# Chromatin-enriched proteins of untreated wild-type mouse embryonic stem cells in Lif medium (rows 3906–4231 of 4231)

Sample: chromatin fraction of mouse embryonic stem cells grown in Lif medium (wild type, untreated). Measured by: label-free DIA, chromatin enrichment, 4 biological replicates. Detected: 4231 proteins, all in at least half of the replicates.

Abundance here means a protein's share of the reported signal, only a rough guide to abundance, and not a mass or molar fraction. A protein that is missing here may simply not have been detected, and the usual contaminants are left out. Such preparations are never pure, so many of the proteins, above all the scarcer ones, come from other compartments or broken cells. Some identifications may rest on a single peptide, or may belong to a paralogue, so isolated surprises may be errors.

gene_name,protein,share (ppm),detected_in,usual_location
Tfdp2,Transcription factor Dp-2,2.2,2/4,nucleus
Usp47,Ubiquitin carboxyl-terminal hydrolase 47,2.2,2/4,cytoplasm
Srebf1,Sterol regulatory element-binding protein 1,2.2,2/4,endoplasmic reticulum and Golgi
Plekhg3,Pleckstrin homology domain-containing family G member 3,2.2,2/4,cytoplasm and cytoskeleton
Parp9,Protein mono-ADP-ribosyltransferase PARP9,2.2,2/4,cytoplasm and cytosol
Pdcd10,Programmed cell death protein 10,2.2,2/4,cytoplasm and Golgi
Tor1aip2,Torsin-1A-interacting protein 2,2.2,2/4,endoplasmic reticulum and nucleus
Golt1b,Vesicle transport protein GOT1B,2.2,2/4,Golgi
Ahi1,Jouberin,2.2,3/4,cytoplasm and cytoskeleton
Gemin6,Gem-associated protein 6,2.2,2/4,nucleus and nucleoplasm
Hmgn2,Non-histone chromosomal protein HMG-17,2.2,3/4,nucleus and cytoplasm
Cdc42bpg,Serine/threonine-protein kinase MRCK gamma,2.2,2/4,cytoplasm
Obsl1,Obscurin-like protein 1,2.2,2/4,cytoplasm and perinuclear region
Dtx3l,E3 ubiquitin-protein ligase DTX3L,2.2,2/4,cytoplasm and nucleus
Atp6ap2,Renin receptor,2.2,2/4,endoplasmic reticulum and lysosome
Rims2,Regulating synaptic membrane exocytosis protein 2,2.2,2/4,synapse and synaptosome
Parp12,Protein mono-ADP-ribosyltransferase PARP12,2.2,2/4,nucleus and Golgi
Arnt,Aryl hydrocarbon receptor nuclear translocator,2.2,2/4,nucleus
Rps6ka3,Ribosomal protein S6 kinase alpha-3,2.2,3/4,nucleus and cytoplasm
Tbc1d17,TBC1 domain family member 17,2.2,2/4,cytoplasmic vesicle and autophagosome
Carhsp1,Calcium-regulated heat stable protein 1,2.2,2/4,cytoplasm and p-body
Pnpla8,Calcium-independent phospholipase A2-gamma,2.1,2/4,endoplasmic reticulum and mitochondrion
Ubap2l,Ubiquitin-associated protein 2-like,2.1,3/4,nucleus and chromosome
Tbk1,Serine/threonine-protein kinase TBK1,2.1,2/4,cytoplasm
Coro1b,Coronin-1B,2.1,2/4,cytoplasm and cytoskeleton
Sphk2,Sphingosine kinase 2,2.1,2/4,lysosome and cytoplasm
Gap43,Neuromodulin,2.1,2/4,cell membrane and cell projection
Neil2,DNA-(apurinic or apyrimidinic site) lyase,2.1,3/4,
Gemin7,Gem-associated protein 7,2.1,2/4,nucleus and nucleoplasm
Vps51,Vacuolar protein sorting-associated protein 51 homolog,2.1,2/4,Golgi and recycling endosome
Kif1c,Kinesin-like protein KIF1C,2.1,3/4,cytoplasm and cytoskeleton
Lrrcc1,Leucine-rich repeat and coiled-coil domain-containing protein 1,2.1,2/4,cytoplasm and cytoskeleton
Tpt1,Translationally-controlled tumor protein,2.1,2/4,cytoplasm
Supt7l,STAGA complex 65 subunit gamma,2.1,2/4,nucleus
Trmt112,Multifunctional methyltransferase subunit TRM112-like protein,2.1,4/4,nucleus and nucleoplasm
Lamtor3,Ragulator complex protein LAMTOR3,2.1,2/4,late endosome membrane
Llgl1,Lethal(2) giant larvae protein homolog 1,2.1,2/4,early endosome membrane and Golgi
Pik3cb,"Phosphatidylinositol 4,5-bisphosphate 3-kinase catalytic subunit beta isoform",2.1,2/4,cytoplasm and nucleus
Mtmr3,"Phosphatidylinositol-3,5-bisphosphate 3-phosphatase MTMR3",2.1,2/4,cytoplasm and cytosol
Nup210,Nuclear pore membrane glycoprotein 210,2.1,2/4,nucleus and nuclear pore complex
Mpc2,Mitochondrial pyruvate carrier 2,2.1,2/4,mitochondrion
Pgm2,Phosphopentomutase,2.1,2/4,cytoplasm and cytosol
Znf385a,Zinc finger protein 385A,2.1,2/4,cytoplasm and nucleus
Sms,Spermine synthase,2,2/4,
Capn2,Calpain-2 catalytic subunit,2,2/4,cytoplasm and cell membrane
Mapk7,Mitogen-activated protein kinase 7,2,2/4,cytoplasm and nucleus
Med24,Mediator of RNA polymerase II transcription subunit 24,2,2/4,nucleus
Ilkap,Integrin-linked kinase-associated serine/threonine phosphatase 2C,2,2/4,cytoplasm
Pgrmc2,Membrane-associated progesterone receptor component 2,2,3/4,membrane and nucleus
Ddx19b,RNA helicase,2,2/4,
Golga3,Golgin subfamily A member 3,2,2/4,cytoplasm and Golgi
Zmym6,"Zinc finger, MYM-type 6",2,2/4,
Trafd1,TRAF-type zinc finger domain-containing protein 1,2,2/4,
Clpp,"ATP-dependent Clp protease proteolytic subunit, mitochondrial",2,2/4,mitochondrion
Smtnl2,Smoothelin-like protein 2,2,2/4,
Snx1,Sorting nexin-1,2,2/4,endosome membrane and Golgi
Osbpl11,Oxysterol-binding protein-related protein 11,2,2/4,late endosome membrane and Golgi
Stmn2,Stathmin-2,2,2/4,cytoplasm and perinuclear region
Trmt5,tRNA (guanine(37)-N(1))-methyltransferase,2,2/4,mitochondrion and nucleus
Cdc14b,Dual specificity protein phosphatase CDC14B,2,2/4,nucleus and nucleolus
Prpf38b,Pre-mRNA-splicing factor 38B,2,2/4,nucleus
Zfy1/Zfy2,Zinc finger Y-chromosomal protein 1,2,2/4,nucleus
Map2k6,Dual specificity mitogen-activated protein kinase kinase 6,2,2/4,nucleus and cytoplasm
Psme3ip1,PSME3-interacting protein,2,2/4,nucleus
Mrps18c,Small ribosomal subunit protein bS18m,2,2/4,mitochondrion
Dera,Deoxyribose-phosphate aldolase,2,2/4,cytoplasm and cytoplasmic granule
Sar1b,Small COPII coat GTPase SAR1B,1.9,2/4,endoplasmic reticulum and Golgi
Cep72,Centrosomal protein of 72 kDa,1.9,2/4,cytoplasm and cytoskeleton
Zfp839,Zinc finger protein 839,1.9,2/4,
Lgalsl,Galectin-related protein,1.9,2/4,
Elavl3,ELAV-like protein 3,1.9,2/4,
Skp2,S-phase kinase-associated protein 2,1.9,2/4,cytoplasm and nucleus
Get4,Golgi to ER traffic protein 4 homolog,1.9,2/4,cytoplasm and cytosol
Chtf8,Chromosome transmission fidelity protein 8 homolog,1.9,3/4,nucleus
Rttn,Rotatin,1.9,2/4,cytoplasm and cytoskeleton
Xpo6,Exportin-6,1.9,2/4,nucleus and cytoplasm
Nek4,Serine/threonine-protein kinase Nek4,1.9,2/4,cytoplasm and cell projection
Mpp7,MAGUK p55 subfamily member 7,1.9,3/4,membrane and lateral cell membrane
Ccdc18,Coiled-coil domain-containing protein 18,1.9,2/4,cytoplasm and cytoskeleton
Zfp82,Zinc finger protein 82,1.9,2/4,nucleus
Mus81,Structure-specific endonuclease subunit MUS81,1.9,2/4,nucleus and nucleolus
Krit1,Krev interaction trapped protein 1,1.9,2/4,cytoplasm and cytoskeleton
Taf6l,TAF6-like RNA polymerase II p300/CBP-associated factor-associated factor 65 kDa subunit 6L,1.9,2/4,nucleus
Mtmr14,"Phosphatidylinositol-3,5-bisphosphate 3-phosphatase MTMR14",1.8,2/4,cytoplasm
Tbc1d9b,TBC1 domain family member 9B,1.8,2/4,membrane
Slc29a1,Equilibrative nucleoside transporter 1,1.8,2/4,basolateral cell membrane and apical cell membrane
Rc3h1,Roquin-1,1.8,2/4,cytoplasm and p-body
Ilk,Scaffold protein ILK,1.8,3/4,cell junction and focal adhesion
Ptpn3,Tyrosine-protein phosphatase non-receptor type 3,1.8,3/4,cell membrane and cytoplasm
Simc1,SUMO-interacting motif-containing protein 1,1.8,2/4,nucleus and pml body
Keap1,Kelch-like ECH-associated protein 1,1.8,2/4,cytoplasm and nucleus
Exoc5,Exocyst complex component 5,1.8,2/4,cytoplasm and midbody
Lims1,LIM and senescent cell antigen-like-containing domain protein 1,1.8,2/4,cell junction and focal adhesion
Bcat1,"Branched-chain-amino-acid aminotransferase, cytosolic",1.8,2/4,cytoplasm
Abl2,Tyrosine-protein kinase ABL2,1.8,2/4,cytoplasm and cytoskeleton
Scamp4,Secretory carrier-associated membrane protein 4,1.8,2/4,membrane
Nae1,NEDD8-activating enzyme E1 regulatory subunit,1.8,2/4,cell membrane
Tram1,Translocating chain-associated membrane protein 1,1.8,2/4,endoplasmic reticulum
Fancm,Fanconi anemia group M protein homolog,1.8,2/4,nucleus
Ddx3y,ATP-dependent RNA helicase DDX3Y,1.8,2/4,cytoplasm and nucleus
Map3k5,Mitogen-activated protein kinase kinase kinase 5,1.8,2/4,cytoplasm and endoplasmic reticulum
Gpx4,Phospholipid hydroperoxide glutathione peroxidase GPX4,1.7,2/4,mitochondrion and cytoplasm
Gsk3b,Glycogen synthase kinase-3 beta,1.7,2/4,cytoplasm and nucleus
Trappc8,Trafficking protein particle complex 8,1.7,2/4,
Nol4l,Nucleolar protein 4-like,1.7,2/4,
Dmtf1,Cyclin-D-binding Myb-like transcription factor 1,1.7,2/4,nucleus
Capg,Macrophage-capping protein,1.7,2/4,nucleus and cytoplasm
Rsrp1,Arginine/serine-rich protein 1,1.7,3/4,nucleus
Pdha1,"Pyruvate dehydrogenase E1 component subunit alpha, somatic form, mitochondrial",1.7,2/4,mitochondrion
Ints15,Integrator complex subunit 15,1.7,2/4,nucleus and chromosome
Rab11fip5,Rab11 family-interacting protein 5,1.7,2/4,cytoplasm and recycling endosome membrane
Eml3,Echinoderm microtubule-associated protein-like 3,1.7,2/4,cytoplasm and cytoskeleton
Znf622,Cytoplasmic 60S subunit biogenesis factor ZNF622,1.7,3/4,cytoplasm and nucleus
Mfn1,Mitofusin-1,1.7,3/4,mitochondrion
Maff,Transcription factor MafF,1.7,3/4,nucleus
Snapc4,snRNA-activating protein complex subunit 4,1.7,2/4,nucleus
Arl6ip4,ADP-ribosylation factor-like protein 6-interacting protein 4,1.7,2/4,nucleus and nucleolus
Ovgp1,Oviduct-specific glycoprotein,1.7,2/4,cytoplasmic vesicle and secretory vesicle
Tyw1,S-adenosyl-L-methionine-dependent tRNA 4-demethylwyosine synthase TYW1,1.6,2/4,
Bcs1l,Mitochondrial chaperone BCS1,1.6,2/4,mitochondrion
Rock2,Rho-associated protein kinase 2,1.6,3/4,cytoplasm and cell membrane
Ndufv2,"NADH dehydrogenase [ubiquinone] flavoprotein 2, mitochondrial",1.6,2/4,mitochondrion
Pigq,Phosphatidylinositol N-acetylglucosaminyltransferase subunit Q,1.6,2/4,membrane
Pitpnb,Phosphatidylinositol transfer protein beta isoform,1.6,2/4,Golgi and endoplasmic reticulum
Ubr1,E3 ubiquitin-protein ligase UBR1,1.6,2/4,cytoplasm and cytosol
Cisd1,CDGSH iron-sulfur domain-containing protein 1,1.6,3/4,mitochondrion
Btbd9,BTB/POZ domain-containing protein 9,1.6,3/4,
Tubb2a,Tubulin beta-2A chain,1.6,2/4,cytoplasm and cytoskeleton
Hdac5,Histone deacetylase 5,1.6,2/4,nucleus and cytoplasm
Acbd3,Golgi resident protein GCP60,1.6,2/4,Golgi and mitochondrion
Pla2g6,85/88 kDa calcium-independent phospholipase A2,1.6,2/4,cytoplasm and cell membrane
Znf32,Zinc finger protein 32,1.6,2/4,nucleus
Spdl1,Protein Spindly,1.6,2/4,cytoplasm and cytoskeleton
Neil3,Endonuclease 8-like 3,1.5,2/4,nucleus and chromosome
Crebzf,CREB/ATF bZIP transcription factor,1.5,2/4,nucleus
Plekhg1,"Pleckstrin homology domain containing, family G (with RhoGef domain) member 1",1.5,2/4,
Clasrp,CLK4-associating serine/arginine rich protein,1.5,2/4,nucleus and nucleoplasm
Rnf20,E3 ubiquitin-protein ligase BRE1A,1.5,2/4,nucleus
Dhx57,Putative ATP-dependent RNA helicase DHX57,1.5,2/4,
Setd3,Actin-histidine N-methyltransferase,1.5,2/4,cytoplasm and nucleus
Rnf220,E3 ubiquitin-protein ligase Rnf220,1.5,2/4,cytoplasm and nucleus
Pde12,"2',5'-phosphodiesterase 12",1.5,2/4,mitochondrion
Dis3l2,DIS3-like exonuclease 2,1.5,2/4,cytoplasm and p-body
Kctd3,BTB/POZ domain-containing protein KCTD3,1.5,2/4,cell membrane
Bahcc1,BAH and coiled-coil domain-containing protein 1,1.5,2/4,
Afap1,Actin filament-associated protein 1,1.5,2/4,cytoplasm and cytoskeleton
Xbp1,X-box-binding protein 1,1.5,2/4,endoplasmic reticulum and nucleus
Ino80e,INO80 complex subunit E,1.5,2/4,
Zswim9,Uncharacterized protein ZSWIM9,1.5,2/4,
Pam16,Mitochondrial import inner membrane translocase subunit TIM16,1.5,2/4,mitochondrion
Apex2,DNA-(apurinic or apyrimidinic site) endonuclease 2,1.5,2/4,nucleus and cytoplasm
4933427D14Rik,RIKEN cDNA 4933427D14 gene,1.5,2/4,
Ca4,Carbonic anhydrase 4,1.5,2/4,cell membrane
Nlrp9b,"NACHT, LRR and PYD domains-containing protein 9B",1.5,2/4,cytoplasm and inflammasome
Taok2,Serine/threonine-protein kinase TAO2,1.4,2/4,cytoplasmic vesicle membrane and cytoplasm
Exoc7,Exocyst complex component 7,1.4,2/4,cytoplasm and cytosol
Rnaseh1,Ribonuclease H1,1.4,2/4,cytoplasm
Ddx59,Probable ATP-dependent RNA helicase DDX59,1.4,2/4,cytoplasm and nucleus
Gab1,GRB2-associated-binding protein 1,1.4,2/4,
Neurl4,Neuralized-like protein 4,1.4,2/4,cytoplasm and cytoskeleton
Pus10,tRNA pseudouridine synthase Pus10,1.4,2/4,nucleus and cytoplasm
Tom1,Target of Myb1 membrane trafficking protein,1.4,2/4,cytoplasm and endosome membrane
Cep112,Centrosomal protein of 112 kDa,1.4,2/4,cytoplasm and cytoskeleton
Oxct1,"Succinyl-CoA:3-ketoacid coenzyme A transferase 1, mitochondrial",1.4,2/4,mitochondrion
Hsd17b10,3-hydroxyacyl-CoA dehydrogenase type-2,1.4,3/4,mitochondrion
Lancl2,LanC-like protein 2,1.4,2/4,nucleus and cytoplasm
Ttc39b,Tetratricopeptide repeat protein 39B,1.4,2/4,
Tpm4,Tropomyosin alpha-4 chain,1.4,2/4,cytoplasm and cytoskeleton
Slc25a19,Mitochondrial thiamine pyrophosphate carrier,1.4,2/4,mitochondrion
Atp5mj,"ATP synthase F(0) complex subunit j, mitochondrial",1.4,2/4,mitochondrion
Timm23,Mitochondrial import inner membrane translocase subunit Tim23,1.4,2/4,mitochondrion
Ctrl,Chymopasin,1.4,2/4,
Slc12a9,Solute carrier family 12 member 9,1.4,2/4,cell membrane and lysosome
Os9,Protein OS-9,1.4,2/4,endoplasmic reticulum
Dpy19l1,Protein C-mannosyl-transferase DPY19L1,1.3,2/4,endoplasmic reticulum
Syngr1,Synaptogyrin-1,1.3,2/4,cytoplasmic vesicle and secretory vesicle
Naif1,Nuclear apoptosis-inducing factor 1,1.3,3/4,nucleus
Map3k7,Mitogen-activated protein kinase kinase kinase 7,1.3,2/4,cytoplasm and cell membrane
Vbp1,Prefoldin subunit 3,1.3,2/4,cytoplasm and nucleus
Trim13,E3 ubiquitin-protein ligase TRIM13,1.3,2/4,endoplasmic reticulum
Bend4,BEN domain-containing protein 4,1.3,2/4,
Scaf8,SR-related and CTD-associated factor 8,1.3,2/4,nucleus
Abi1,Abl interactor 1,1.3,2/4,cytoplasm and nucleus
Rtn3,Reticulon-3,1.3,3/4,endoplasmic reticulum and Golgi
Arhgap35,Rho GTPase-activating protein 35,1.3,2/4,cytoplasm and cytoskeleton
Cep128,Centrosomal protein of 128 kDa,1.3,2/4,cytoplasm and cytoskeleton
Secisbp2,Selenocysteine insertion sequence-binding protein 2,1.3,2/4,cytoplasm and nucleus
Plcb3,"1-phosphatidylinositol 4,5-bisphosphate phosphodiesterase beta-3",1.3,2/4,cytoplasm and membrane
Tpte,Transmembrane phosphatase with tensin homology,1.3,2/4,
Sec14l1,SEC14-like protein 1,1.3,2/4,cytoplasm and Golgi
Usp17ld/Usp17lc,Ubiquitin carboxyl-terminal hydrolase 17-like protein D,1.3,2/4,nucleus and endoplasmic reticulum
Atf7ip,Activating transcription factor 7-interacting protein 1,1.3,2/4,nucleus
Rab2a,Ras-related protein Rab-2A,1.3,2/4,endoplasmic reticulum and melanosome
Homez,Homeobox and leucine zipper protein Homez,1.3,2/4,nucleus
Trappc5,Trafficking protein particle complex subunit 5,1.3,2/4,Golgi and endoplasmic reticulum
Scyl1,N-terminal kinase-like protein,1.2,2/4,cytoplasm and cytoskeleton
Ppfia1,Ppfia1 protein,1.2,2/4,
Znf830,Zinc finger protein 830,1.2,3/4,nucleus and chromosome
Mtfr2,Mitochondrial fission regulator 2,1.2,2/4,mitochondrion
Ddx25,ATP-dependent RNA helicase DDX25,1.2,2/4,cytoplasm and nucleus
Tp73,Tumor protein p73,1.2,3/4,nucleus and cytoplasm
Ykt6,Synaptobrevin homolog YKT6,1.2,2/4,cytoplasm and cytosol
Bola1,BolA-like protein 1,1.2,2/4,mitochondrion
C2cd3,C2 domain-containing protein 3,1.2,2/4,cytoplasm and cytoskeleton
Nbr1,Next to BRCA1 gene 1 protein,1.2,2/4,cytoplasm and cytoplasmic vesicle
Bhlha15,Class A basic helix-loop-helix protein 15,1.2,2/4,nucleus
Rad51ap1,RAD51-associated protein 1,1.2,2/4,chromosome and nucleus
Cnot7,CCR4-NOT transcription complex subunit 7,1.2,2/4,nucleus and cytoplasm
Map3k1,Mitogen-activated protein kinase kinase kinase 1,1.2,2/4,
Wee1,Wee1-like protein kinase,1.2,2/4,nucleus
Flcn,Folliculin,1.2,2/4,lysosome and cytoplasm
Nploc4,Nuclear protein localization protein 4 homolog,1.1,2/4,cytoplasm and cytosol
Strn,Striatin,1.1,2/4,cytoplasm and membrane
Pcyt2,Ethanolamine-phosphate cytidylyltransferase,1.1,2/4,
Nnt,"NAD(P) transhydrogenase, mitochondrial",1.1,2/4,mitochondrion
Hspa4l,Heat shock 70 kDa protein 4L,1.1,2/4,cytoplasm and nucleus
Thy1,Thy-1 membrane glycoprotein,1.1,2/4,cell membrane
Syne1,Nesprin-1,1.1,2/4,nucleus and cytoplasm
Tkfc,Triokinase/FMN cyclase,1.1,2/4,
Slc1a5,Neutral amino acid transporter B(0),1.1,2/4,cell membrane and melanosome
Stk31,Serine/threonine-protein kinase 31,1.1,2/4,
Mtch2,Mitochondrial carrier homolog 2,1.1,2/4,mitochondrion
Gfpt1,Glutamine--fructose-6-phosphate aminotransferase [isomerizing] 1,1.1,2/4,
Gys1,"Glycogen [starch] synthase, muscle",1.1,2/4,
Sh3gl1,Endophilin-A2,1.1,2/4,cytoplasm and early endosome membrane
Stk17b,Serine/threonine-protein kinase 17B,1.1,2/4,nucleus and cell membrane
Cyp20a1,Cytochrome P450 20A1,1.1,2/4,membrane
Tubgcp5,Gamma-tubulin complex component 5,1.1,2/4,cytoplasm and cytoskeleton
Slx4,Structure-specific endonuclease subunit SLX4,1.1,2/4,nucleus
Pik3c3,Phosphatidylinositol 3-kinase catalytic subunit type 3,1.1,2/4,midbody and late endosome
Znf800,Zinc finger protein 800,1.1,2/4,nucleus
Zbtb24,Zinc finger and BTB domain-containing protein 24,1.1,2/4,nucleus
Adk,Adenosine kinase,1.1,2/4,nucleus and cytoplasm
Vapb,Vesicle-associated membrane protein-associated protein B,1.1,2/4,endoplasmic reticulum
Usp4,Ubiquitin carboxyl-terminal hydrolase 4,1.1,2/4,cytoplasm and nucleus
Ptdss2,Phosphatidylserine synthase 2,1.1,2/4,endoplasmic reticulum and membrane
Mllt6,"Myeloid/lymphoid or mixed-lineage leukemia; translocated to, 6",1.1,2/4,
Gorasp2,Golgi reassembly-stacking protein 2,1.1,2/4,Golgi and endoplasmic reticulum
Echs1,"Enoyl-CoA hydratase, mitochondrial",1,3/4,mitochondrion
Trmt6,tRNA (adenine(58)-N(1))-methyltransferase non-catalytic subunit TRM6,1,2/4,nucleus
Rbl1,Retinoblastoma-like protein 1,1,2/4,nucleus
Prr3,Proline-rich protein 3,1,2/4,
Clic4,Chloride intracellular channel protein 4,1,3/4,cytoplasm and cytoskeleton
Pramel40,PRAME like 40,1,2/4,
Trip6,Thyroid receptor-interacting protein 6,1,3/4,cytoplasm and cytoskeleton
Gmppa,Mannose-1-phosphate guanylyltransferase regulatory subunit alpha,0.98,2/4,cytoplasm
Sptbn4,Spectrin beta chain,0.98,2/4,
Mcl1,Induced myeloid leukemia cell differentiation protein Mcl-1 homolog,0.97,2/4,membrane and cytoplasm
Fastkd1,"FAST kinase domain-containing protein 1, mitochondrial",0.97,2/4,mitochondrion
Znf473,Zinc finger protein 473 homolog,0.94,2/4,nucleus
Tyw5,tRNA wybutosine-synthesizing protein 5,0.94,2/4,
Akap13,A-kinase anchor protein 13,0.94,2/4,cytoplasm and cytosol
Cks1b,Cyclin-dependent kinases regulatory subunit 1,0.94,2/4,
Cpt1a,"Carnitine O-palmitoyltransferase 1, liver isoform",0.93,2/4,mitochondrion
Piezo1,Piezo-type mechanosensitive ion channel component 1,0.93,2/4,endoplasmic reticulum and cell membrane
Ciao2a,Cytosolic iron-sulfur assembly component 2A,0.92,2/4,cytoplasm
Pafah2,"Platelet-activating factor acetylhydrolase 2, cytoplasmic",0.92,2/4,cytoplasm and membrane
Pi4k2b,Phosphatidylinositol 4-kinase type 2-beta,0.91,2/4,cytoplasm and cytosol
Chrac1,Chromatin accessibility complex protein 1,0.91,2/4,nucleus
Adi1,Acireductone dioxygenase,0.91,2/4,cytoplasm and nucleus
Dph2,2-(3-amino-3-carboxypropyl)histidine synthase subunit 2,0.89,2/4,
Tceal8,Transcription elongation factor A protein-like 8,0.89,2/4,nucleus
Ppl,Periplakin,0.88,2/4,cell junction and desmosome
Ap4s1,AP-4 complex subunit sigma-1,0.88,2/4,Golgi
Klhl26,Kelch-like protein 26,0.88,2/4,
Cldn6,Claudin-6,0.86,2/4,cell junction and tight junction
Lrrfip2,Leucine-rich repeat flightless-interacting protein 2,0.85,2/4,
Zbtb1,Zinc finger and BTB domain-containing protein 1,0.85,2/4,nucleus and nucleoplasm
Zfp36l2,mRNA decay activator protein ZFP36L2,0.84,2/4,nucleus and cytoplasm
Map3k3,Mitogen-activated protein kinase kinase kinase 3,0.84,2/4,
Tcstv2b,2 cell stage variable group member 2B,0.84,2/4,
Klf9,Krueppel-like factor 9,0.83,2/4,nucleus
Scyl3,Protein-associating with the carboxyl-terminal domain of ezrin,0.82,2/4,cytoplasm and Golgi
Ptpn21,Tyrosine-protein phosphatase non-receptor type 21,0.82,2/4,cytoplasm and cytoskeleton
Golga5,Golgin subfamily A member 5,0.8,2/4,Golgi
Irs4,Insulin receptor substrate 4,0.79,2/4,cell membrane
Wdr47,WD repeat-containing protein 47,0.79,2/4,cytoplasm and cytoskeleton
Igbp1,Immunoglobulin-binding protein 1,0.77,2/4,cytoplasm
Prkd3,Serine/threonine-protein kinase D3,0.77,2/4,cytoplasm and membrane
Syce1,Synaptonemal complex central element protein 1,0.77,2/4,nucleus and chromosome
Rab8a,Ras-related protein Rab-8A,0.76,2/4,cell membrane and Golgi
Usb1,U6 snRNA phosphodiesterase 1,0.76,2/4,nucleus
Heatr5b,HEAT repeat-containing protein 5B,0.76,2/4,cytoplasm and perinuclear region
Zik1,Zinc finger protein interacting with ribonucleoprotein K,0.74,2/4,nucleus
Naa16,"N-alpha-acetyltransferase 16, NatA auxiliary subunit",0.72,2/4,
Zpr1,Zinc finger protein ZPR1,0.72,2/4,nucleus and cytoplasm
Rps15,Small ribosomal subunit protein uS19,0.71,2/4,cytoplasm
Atp6v1c1,V-type proton ATPase subunit C 1,0.71,2/4,cytoplasmic vesicle and secretory vesicle
Tchp,Trichoplein keratin filament-binding protein,0.69,2/4,cytoplasm and cytoskeleton
Atf6,Cyclic AMP-dependent transcription factor ATF-6 alpha,0.69,2/4,endoplasmic reticulum and Golgi
Gemin8,Gem-associated protein 8,0.69,2/4,nucleus and gem
Rchy1,RING finger and CHY zinc finger domain-containing protein 1,0.69,2/4,nucleus and cytoplasm
Hpca/Ncald,Neuron-specific calcium-binding protein hippocalcin,0.68,2/4,cytoplasm and cytosol
Dhrsx,Polyprenol dehydrogenase,0.67,2/4,lipid droplet and secreted
Wdr62,WD repeat-containing protein 62,0.66,2/4,nucleus and cytoplasm
Nfxl1,"Nuclear transcription factor, X-box binding-like 1",0.65,2/4,
Gbx2,Homeobox protein GBX-2,0.64,2/4,nucleus
mt-Co3,Cytochrome c oxidase subunit 3,0.64,2/4,mitochondrion
Mrm2,"rRNA methyltransferase 2, mitochondrial",0.63,2/4,mitochondrion
Eci2,Enoyl-CoA delta isomerase 2,0.63,2/4,mitochondrion and peroxisome
Zfp948,Zinc finger protein 948,0.63,2/4,
Nadk2,"NAD kinase 2, mitochondrial",0.62,2/4,mitochondrion
Telo2,Telomere length regulation protein TEL2 homolog,0.61,2/4,cytoplasm and membrane
Eif2b2,Translation initiation factor eIF2B subunit beta,0.61,2/4,cytoplasm and cytosol
Rab26,Ras-related protein Rab-26,0.6,2/4,cytoplasmic vesicle and secretory vesicle membrane
Inpp5f,Phosphatidylinositide phosphatase SAC2,0.6,2/4,membrane and clathrin-coated pit
Thap4,Peroxynitrite isomerase THAP4,0.59,2/4,cytoplasm and nucleus
Ddi2,Protein DDI1 homolog 2,0.59,2/4,cytoplasm and cytosol
Zfp7,Zinc finger protein 7,0.59,2/4,
Znf689,Zinc finger protein 689,0.59,2/4,nucleus
Map2k3,Dual specificity mitogen-activated protein kinase kinase 3,0.57,2/4,
Zbtb48,Zinc finger and BTB domain-containing protein 48,0.57,2/4,nucleus and chromosome
Tomm40,Mitochondrial import receptor subunit TOM40 homolog,0.57,2/4,mitochondrion
Pus7l,Pseudouridylate synthase PUS7L,0.55,2/4,
Raph1,Ras association (RalGDS/AF-6) and pleckstrin homology domains 1,0.53,2/4,
Rb1,Retinoblastoma-associated protein,0.52,2/4,nucleus and cytoplasm
Trit1,tRNA dimethylallyltransferase,0.49,2/4,mitochondrion and cytoplasm
Asdurf,Asnsd1 upstream reading frame,0.47,2/4,
Leprot,Leptin receptor gene-related protein,0.45,2/4,Golgi and endosome membrane
Atmin,ATM interactor,0.45,2/4,nucleus
Sgta,Small glutamine-rich tetratricopeptide repeat-containing protein alpha,0.44,2/4,cytoplasm and nucleus
Pcmtd2,Protein-L-isoaspartate O-methyltransferase domain-containing protein 2,0.44,2/4,cytoplasm
Fig4,Polyphosphoinositide phosphatase,0.4,2/4,endosome membrane
Tmem167a,Protein kish-A,0.38,2/4,Golgi
Alg3,"Dol-P-Man:Man(5)GlcNAc(2)-PP-Dol alpha-1,3-mannosyltransferase",0.37,2/4,endoplasmic reticulum
Nceh1,Neutral cholesterol ester hydrolase 1,0.3,2/4,cell membrane and microsome